== Rattus norvegicus Zfhx3 (Zinc finger homeobox 3) [A0ABK0L407] ==

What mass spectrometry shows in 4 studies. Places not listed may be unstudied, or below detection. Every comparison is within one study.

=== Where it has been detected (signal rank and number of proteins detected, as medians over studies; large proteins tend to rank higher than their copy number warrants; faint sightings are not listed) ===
  bone marrow mesenchymal stromal cells	rank 770 of 7300 (1 study)
  INS-1E cells	rank 6200 of 10000 (1 study)

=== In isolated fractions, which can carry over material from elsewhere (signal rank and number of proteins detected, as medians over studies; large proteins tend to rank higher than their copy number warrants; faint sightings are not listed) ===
  INS-1E cells, nucleus	rank 2600 of 9300 (1 study)

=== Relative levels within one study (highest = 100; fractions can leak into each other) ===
  fractions of INS-1E cells: nucleus 100, membranes 28, whole 17

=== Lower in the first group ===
  NHE6 knockout vs wild type [hippocampus of 8.5-month-old male rats]: 2.6x (n=7)

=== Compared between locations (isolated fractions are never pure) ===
  synaptic vesicle fraction vs synaptosome fraction [Rattus norvegicus brain]: 2.4x higher (n=3)
  nucleus vs total lysate [Rattus norvegicus INS-1E cells]: 5.6x higher (n=3)